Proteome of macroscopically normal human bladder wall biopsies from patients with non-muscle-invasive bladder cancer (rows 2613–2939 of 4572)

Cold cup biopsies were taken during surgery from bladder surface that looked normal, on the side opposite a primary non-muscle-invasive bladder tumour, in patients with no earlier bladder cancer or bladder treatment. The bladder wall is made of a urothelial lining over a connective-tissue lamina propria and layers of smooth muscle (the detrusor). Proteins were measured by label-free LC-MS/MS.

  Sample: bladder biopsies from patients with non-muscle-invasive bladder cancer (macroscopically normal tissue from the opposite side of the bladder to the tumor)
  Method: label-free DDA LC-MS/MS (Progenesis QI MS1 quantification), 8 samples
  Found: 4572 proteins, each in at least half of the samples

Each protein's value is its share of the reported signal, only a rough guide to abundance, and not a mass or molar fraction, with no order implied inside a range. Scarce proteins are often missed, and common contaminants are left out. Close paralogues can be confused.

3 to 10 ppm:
  AAMDC Mth938 domain-containing protein
  ABR Active breakpoint cluster region-related protein
  ABRACL Costars family protein ABRACL
  ACADSB Short/branched chain specific acyl-CoA dehydrogenase, mitochondrial
  ACOT13 Acyl-coenzyme A thioesterase 13
  ACP2 Lysosomal acid phosphatase
  ACSF3 Malonate--CoA ligase ACSF3, mitochondrial
  ADH7 All-trans-retinol dehydrogenase [NAD(+)] ADH7
  ADO 2-aminoethanethiol dioxygenase
  AGO1 Protein argonaute-1
  AK4 Adenylate kinase 4, mitochondrial
  ANG Angiogenin
  ANK3 Ankyrin-3
  AP1S1 AP-1 complex subunit sigma-1A
  APOL2 Apolipoprotein L2
  APOO MICOS complex subunit MIC26
  ARFGEF1 Brefeldin A-inhibited guanine nucleotide-exchange protein 1
  ARFGEF2 Brefeldin A-inhibited guanine nucleotide-exchange protein 2
  ARHGAP17 Rho GTPase-activating protein 17
  ARIH1 E3 ubiquitin-protein ligase ARIH1
  ARMC10 Armadillo repeat-containing protein 10
  ARSA Arylsulfatase A
  ASL Argininosuccinate lyase
  ASMTL Probable bifunctional dTTP/UTP pyrophosphatase/methyltransferase protein
  ASPA Aspartoacylase
  ATP13A1 Endoplasmic reticulum transmembrane helix translocase
  ATP2B1/ATP2B2/ATP2B3 Plasma membrane calcium-transporting ATPase 1
  ATP5MJ ATP synthase F(0) complex subunit j, mitochondrial
  ATP6V1C1 V-type proton ATPase subunit C 1
  ATP6V1F V-type proton ATPase subunit F
  BCCIP BRCA2 and CDKN1A-interacting protein
  BCS1L Mitochondrial chaperone BCS1
  BTAF1 TATA-binding protein-associated factor 172
  BZW2 eIF5-mimic protein 1
  C1orf198 Uncharacterized protein C1orf198
  CASK Peripheral plasma membrane protein CASK
  CBX5 Chromobox protein homolog 5
  CCDC22 Coiled-coil domain-containing protein 22
  CD109 CD109 antigen
  CD36 Platelet glycoprotein 4
  CDH17 Cadherin-17
  CEACAM5 Cell adhesion molecule CEACAM5
  CHCHD2P9 Putative coiled-coil-helix-coiled-coil-helix domain-containing protein CHCHD2P9, mitochondrial
  CHERP Calcium homeostasis endoplasmic reticulum protein
  CHMP2A Charged multivesicular body protein 2a
  CKAP5 Cytoskeleton-associated protein 5
  CLIC2 Chloride intracellular channel protein 2
  COA6 Cytochrome c oxidase assembly factor 6 homolog
  COLGALT1 Procollagen galactosyltransferase 1
  COMMD8 COMM domain-containing protein 8
  COPS5 COP9 signalosome complex subunit 5
  CPB2 Carboxypeptidase B2
  CPSF7 Cleavage and polyadenylation specificity factor subunit 7
  CRELD1 Protein disulfide isomerase CRELD1
  CROT Peroxisomal carnitine O-octanoyltransferase
  CSTF2 Cleavage stimulation factor subunit 2
  CTBS Di-N-acetylchitobiase
  CTSE Cathepsin E
  CUL4B Cullin-4B
  CUL5 Cullin-5
  DAP3 Small ribosomal subunit protein mS29
  DARS2 Aspartate--tRNA ligase, mitochondrial
  DENND2D DENN domain-containing protein 2D
  DGLUCY D-glutamate cyclase, mitochondrial
  DNAJB4 DnaJ homolog subfamily B member 4
  DNAJB5 DnaJ homolog subfamily B member 5
  DNAJC13 DnaJ homolog subfamily C member 13
  DOCK7 Dedicator of cytokinesis protein 7
  DPF2 Zinc finger protein ubi-d4
  DPM3 Dolichol-phosphate mannosyltransferase subunit 3
  DRG1 Developmentally-regulated GTP-binding protein 1
  DRG2 Developmentally-regulated GTP-binding protein 2
  DSC2 Desmocollin-2
  DTX3L E3 ubiquitin-protein ligase DTX3L
  DYNLT1 Dynein light chain Tctex-type 1
  EEF1E1 Eukaryotic translation elongation factor 1 epsilon-1
  EIF1 Eukaryotic translation initiation factor 1
  EIF2B1 Translation initiation factor eIF2B subunit alpha
  EIF2B4 Translation initiation factor eIF2B subunit delta
  ELMOD2 ELMO domain-containing protein 2
  EMC7 Endoplasmic reticulum membrane protein complex subunit 7
  EPHX2 Bifunctional epoxide hydrolase 2
  EPS8 Epidermal growth factor receptor kinase substrate 8
  ERGIC3 Endoplasmic reticulum-Golgi intermediate compartment protein 3
  ERI3 ERI1 exoribonuclease 3
  EXOC2 Exocyst complex component 2
  EXOC7 Exocyst complex component 7
  F12 Coagulation factor XII
  FCN1 Ficolin-1
  FGD3 FYVE, RhoGEF and PH domain-containing protein 3
  FGD6 FYVE, RhoGEF and PH domain-containing protein 6
  FIP1L1 Pre-mRNA 3'-end-processing factor FIP1
  FKBP7 Peptidyl-prolyl cis-trans isomerase FKBP7
  FLAD1 FAD synthase
  FNDC3A Fibronectin type-III domain-containing protein 3A
  GBF1 Golgi-specific brefeldin A-resistance guanine nucleotide exchange factor 1
  GDPD3 Lysophospholipase D GDPD3
  GGA1 ADP-ribosylation factor-binding protein GGA1
  GNAL Guanine nucleotide-binding protein G(olf) subunit alpha
  GNG5 Guanine nucleotide-binding protein G(I)/G(S)/G(O) subunit gamma-5
  GOSR2 Golgi SNAP receptor complex member 2
  GPRC5A Retinoic acid-induced protein 3
  GSDMB Gasdermin-B
  GSK3A Glycogen synthase kinase-3 alpha
  GTF2F2 General transcription factor IIF subunit 2
  HABP2 Factor VII-activating protease
  HIKESHI Protein Hikeshi
  HINT3 Adenosine 5'-monophosphoramidase HINT3
  HLA-DQB1 HLA class II histocompatibility antigen, DQ beta 1 chain
  HMGN1 Non-histone chromosomal protein HMG-14
  HNRNPLL Heterogeneous nuclear ribonucleoprotein L-like
  HSPA12B Heat shock 70 kDa protein 12B
  HTATIP2 Protein HTATIP2
  HTATSF1/TBCK 17S U2 SnRNP complex component HTATSF1
  IBA57 Iron-sulfur cluster assembly factor IBA57, mitochondrial
  IDUA Alpha-L-iduronidase
  IFT25 Intraflagellar transport protein 25 homolog
  IGFALS Insulin-like growth factor-binding protein complex acid labile subunit
  IGKV1-39 Immunoglobulin kappa variable 1-39
  IL18 Interleukin-18
  IL1RN Interleukin-1 receptor antagonist protein
  INPP1 Inositol polyphosphate 1-phosphatase
  IRAG1 Inositol 1,4,5-triphosphate receptor associated 1
  IRF9 Interferon regulatory factor 9
  ISG15 Ubiquitin-like protein ISG15
  ISLR Immunoglobulin superfamily containing leucine-rich repeat protein
  ITGA2 Integrin alpha-2
  ITSN1 Intersectin-1
  JAM3 Junctional adhesion molecule C
  KCNAB2 Voltage-gated potassium channel subunit beta-2
  KCNJ15 ATP-sensitive inward rectifier potassium channel 15
  KIF13B Kinesin-like protein KIF13B
  KPNA6 Importin subunit alpha-7
  KYAT3 Kynurenine--oxoglutarate transaminase 3
  LAMA3 Laminin subunit alpha-3
  LANCL2 LanC-like protein 2
  LDB3 LIM domain-binding protein 3
  LGALS9 Galectin-9
  LMF2 Lipase maturation factor 2
  LNPK Endoplasmic reticulum junction formation protein lunapark
  LRRC1 Leucine-rich repeat-containing protein 1
  LSM14A Protein LSM14 homolog A
  LZTFL1 Leucine zipper transcription factor-like protein 1
  MAP1LC3A Microtubule-associated protein 1 light chain 3 alpha
  MARCHF5 E3 ubiquitin-protein ligase MARCHF5
  MCEE Methylmalonyl-CoA epimerase, mitochondrial
  MCM2 DNA replication licensing factor MCM2
  MEMO1 Protein MEMO1
  MIEN1 Migration and invasion enhancer 1
  MLKL Mixed lineage kinase domain-like protein
  MMGT1 ER membrane protein complex subunit 5
  MMP12 Macrophage metalloelastase
  MMP23B Matrix metalloproteinase-23
  MMUT Methylmalonyl-CoA mutase, mitochondrial
  MOB4 MOB-like protein phocein
  MPDU1 Mannose-P-dolichol utilization defect 1 protein
  MPZ Myelin protein P0
  MRI1 Methylthioribose-1-phosphate isomerase
  MRPL1 Large ribosomal subunit protein uL1m
  MRPL41 Large ribosomal subunit protein mL41
  MRPS18B Small ribosomal subunit protein mS40
  MTARC2 Mitochondrial amidoxime reducing component 2
  MTCH1 Mitochondrial carrier homolog 1
  MUC1 Mucin-1
  MVK Mevalonate kinase
  MYO18A Unconventional myosin-XVIIIa
  MYO1G Unconventional myosin-Ig
  NAA10 N-alpha-acetyltransferase 10
  NCBP1 Nuclear cap-binding protein subunit 1
  NCEH1 Neutral cholesterol ester hydrolase 1
  NCF4 Neutrophil cytosol factor 4
  NDUFA2 NADH dehydrogenase [ubiquinone] 1 alpha subcomplex subunit 2
  NDUFA3 NADH dehydrogenase [ubiquinone] 1 alpha subcomplex subunit 3
  NDUFA7 NADH dehydrogenase [ubiquinone] 1 alpha subcomplex subunit 7
  NDUFAF2 NADH dehydrogenase [ubiquinone] 1 alpha subcomplex assembly factor 2
  NDUFS6 NADH dehydrogenase [ubiquinone] iron-sulfur protein 6, mitochondrial
  NEMF Ribosome quality control complex subunit NEMF
  NENF Neudesin
  NFU1 NFU1 iron-sulfur cluster scaffold homolog, mitochondrial
  NHP2 H/ACA ribonucleoprotein complex subunit 2
  NMD3 60S ribosomal export protein NMD3
  NPM3 Nucleoplasmin-3
  NRP1 Neuropilin-1
  NSDHL Sterol-4-alpha-carboxylate 3-dehydrogenase, decarboxylating
  NT5DC1 5'-nucleotidase domain-containing protein 1
  NUBP1 Cytosolic Fe-S cluster assembly factor NUBP1
  NUDT2 Bis(5'-nucleosyl)-tetraphosphatase [asymmetrical]
  NUFIP2 FMR1-interacting protein NUFIP2
  NUMB Protein numb homolog
  NUP155 Nuclear pore complex protein Nup155
  NUP50 Nuclear pore complex protein Nup50
  NUP98 Nuclear pore complex protein Nup98-Nup96
  OAS2/FANCG 2'-5'-oligoadenylate synthase 2
  OGA Protein O-GlcNAcase
  OPTN Optineurin
  OSGEP tRNA N6-adenosine threonylcarbamoyltransferase
  P2RX1 P2X purinoceptor 1
  P4HA2 Prolyl 4-hydroxylase subunit alpha-2
  PACS1 Phosphofurin acidic cluster sorting protein 1
  PADI4 Protein-arginine deiminase type-4
  PAK1 Serine/threonine-protein kinase PAK 1
  PAK3 Serine/threonine-protein kinase PAK 3
  PALM2AKAP2 PALM2-AKAP2 fusion protein
  PBDC1 Protein PBDC1
  PCBD2 Pterin-4-alpha-carbinolamine dehydratase 2
  PDE12 2',5'-phosphodiesterase 12
  PDS5B Sister chromatid cohesion protein PDS5 homolog B
  PKN2 Serine/threonine-protein kinase N2
  PLA2G2A Phospholipase A2, membrane associated
  PLGRKT Plasminogen receptor (KT)
  PLSCR1 Phospholipid scramblase 1
  PLTP Phospholipid transfer protein
  PMM2 Phosphomannomutase 2
  PMPCB Mitochondrial-processing peptidase subunit beta
  POFUT2 GDP-fucose protein O-fucosyltransferase 2
  POLR2H DNA-directed RNA polymerases I, II, and III subunit RPABC3
  PPM1B Protein phosphatase 1B
  PPP1R13L RelA-associated inhibitor
  PPP2R5E Serine/threonine-protein phosphatase 2A 56 kDa regulatory subunit epsilon isoform
  PPP6C Serine/threonine-protein phosphatase 6 catalytic subunit
  PPP6R1 Serine/threonine-protein phosphatase 6 regulatory subunit 1
  PRPF4 U4/U6 small nuclear ribonucleoprotein Prp4
  PRPH Peripherin
  PRPSAP2 Phosphoribosyl pyrophosphate synthase-associated protein 2
  PTER N-acetyltaurine hydrolase
  PTK2 Focal adhesion kinase 1
  PTK7 Inactive tyrosine-protein kinase 7
  PTPRCAP Protein tyrosine phosphatase receptor type C-associated protein
  PTRH2 Peptidyl-tRNA hydrolase 2, mitochondrial
  PYM1 Partner of Y14 and mago
  QPRT Nicotinate-nucleotide pyrophosphorylase [carboxylating]
  RAB13/PRR25 Ras-related protein Rab-13
  RAB32 Ras-related protein Rab-32
  RAB3A Ras-related protein Rab-3A
  RABGGTA Geranylgeranyl transferase type-2 subunit alpha
  RAD21 Double-strand-break repair protein rad21 homolog
  RAI14 Ankycorbin
  RALGAPA2 Ral GTPase-activating protein subunit alpha-2
  RBBP7 Histone-binding protein RBBP7
  RBM4 RNA-binding protein 4
  RBSN Rabenosyn-5
  RBX1 E3 ubiquitin-protein ligase RBX1
  REV3L DNA polymerase zeta catalytic subunit
  RGS10 Regulator of G-protein signaling 10
  RHOB Rho-related GTP-binding protein RhoB
  RHOT1 Mitochondrial Rho GTPase 1
  RIGI Antiviral innate immune response receptor RIG-I
  RMDN1/MERTK Regulator of microtubule dynamics protein 1
  RNASET2 Ribonuclease T2
  RPA2 Replication protein A 32 kDa subunit
  RPL26 Large ribosomal subunit protein uL24
  RPS4Y1 Small ribosomal subunit protein eS4, Y isoform 1
  RRAGA Ras-related GTP-binding protein A
  RRS1 Ribosome biogenesis regulatory protein homolog
  RTCA RNA 3'-terminal phosphate cyclase
  SAP18 Histone deacetylase complex subunit SAP18
  SARS2 Serine--tRNA ligase, mitochondrial
  SART1 U4/U6.U5 tri-snRNP-associated protein 1
  SCAF4 SR-related and CTD-associated factor 4
  SCAMP1 Secretory carrier-associated membrane protein 1
  SCAMP3 Secretory carrier-associated membrane protein 3
  SCRIB Protein scribble homolog
  SCYL1 N-terminal kinase-like protein
  SEC16A Protein transport protein Sec16A
  SGSH N-sulphoglucosamine sulphohydrolase
  SHMT1 Serine hydroxymethyltransferase, cytosolic
  SIAE Sialate O-acetylesterase
  SLC25A10 Mitochondrial dicarboxylate carrier
  SLC27A3 Long-chain fatty acid transport protein 3
  SLC30A7 Zinc transporter 7
  SLIRP SRA stem-loop-interacting RNA-binding protein, mitochondrial
  SMAP1 Stromal membrane-associated protein 1
  SNAP29 Synaptosomal-associated protein 29
  SNW1 SNW domain-containing protein 1
  SNX18 Sorting nexin-18
  SPAG7 Sperm-associated antigen 7
  SPARCL1 SPARC-like protein 1
  SQSTM1 Sequestosome-1
  STAB1 Stabilin-1
  STATH Statherin
  STX6 Syntaxin-6
  SULT1A4 Sulfotransferase 1A4
  SUOX Sulfite oxidase, mitochondrial
  TAB1 TGF-beta-activated kinase 1 and MAP3K7-binding protein 1
  TCEAL3 Transcription elongation factor A protein-like 3
  TCOF1 Treacle protein
  TERF2IP Telomeric repeat-binding factor 2-interacting protein 1
  THEM6 Protein THEM6
  THYN1 Thymocyte nuclear protein 1
  TIGAR Fructose-2,6-bisphosphatase TIGAR
  TIMM50 Mitochondrial import inner membrane translocase subunit TIM50
  TIMP1 Metalloproteinase inhibitor 1
  TMEM167A Protein kish-A
  TMEM245 Transmembrane protein 245
  TMEM30B Cell cycle control protein 50B
  TMOD2 Tropomodulin-2
  TNPO3 Transportin-3
  TOMM7 Mitochondrial import receptor subunit TOM7 homolog
  TP53I3 Quinone oxidoreductase PIG3
  TRAM1 Translocating chain-associated membrane protein 1
  TRIM16L Tripartite motif-containing protein 16-like protein
  TRIR Telomerase RNA component interacting RNase
  TSPAN8 Tetraspanin-8
  TTC38 Tetratricopeptide repeat protein 38
  TXNIP Thioredoxin-interacting protein
  UBE2G2 Ubiquitin-conjugating enzyme E2 G2
  UBE3C Ubiquitin-protein ligase E3C
  UBE4A Ubiquitin conjugation factor E4 A
  UFD1 Ubiquitin recognition factor in ER-associated degradation protein 1
  UFSP2 Ufm1-specific protease 2
  UGT1A8 UDP-glucuronosyltransferase 1A8
  UMPS Uridine 5'-monophosphate synthase
  USP15 Ubiquitin carboxyl-terminal hydrolase 15
  USP39 Ubiquitin carboxyl-terminal hydrolase 39
  UTP3 Something about silencing protein 10
  VPS25 Vacuolar protein-sorting-associated protein 25
  VPS51 Vacuolar protein sorting-associated protein 51 homolog
  WASHC2C WASH complex subunit 2C
  WASHC4 WASH complex subunit 4
  WASHC5 WASH complex subunit 5
  WDR77 Methylosome protein WDR77
  WLS Protein wntless homolog
  YKT6 Synaptobrevin homolog YKT6
  ZC3H15 Zinc finger CCCH domain-containing protein 15
  ZC3HAV1 Zinc finger CCCH-type antiviral protein 1
  ZNF185 Zinc finger protein 185
  ZNRD2 Protein ZNRD2